# comtb – Catechol O-methyltransferase B, Danio rerio

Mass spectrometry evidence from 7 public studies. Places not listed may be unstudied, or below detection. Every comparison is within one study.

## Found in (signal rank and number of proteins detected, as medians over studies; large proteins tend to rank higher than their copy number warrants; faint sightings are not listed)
PAC2 cells; no. 280 of 6400 (1 study)
retina; no. 250 of 1300 (1 study)
eye; no. 1500 of 2700 (1 study)
larval trunk; no. 2600 of 6800 (1 study)
larva; no. 3000 of 6000 (1 study)
liver; no. 3100 of 5200 (1 study)
embryo; no. 4100 of 7700 (1 study)

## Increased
zebrafish PAC2 embryonic cell line cultured cells; day 14 (stationary phase) vs day 8 (exponential phase): 1.8× (n=4)
zebrafish PAC2 embryonic cell line cultured cells; day 28 (late stationary phase) vs day 4 (early exponential phase): 1.9× (n=3)
zebrafish PAC2 embryonic cell line cultured cells; day 18 (early stationary phase) vs day 7 (mid-exponential phase): 1.9× (n=3)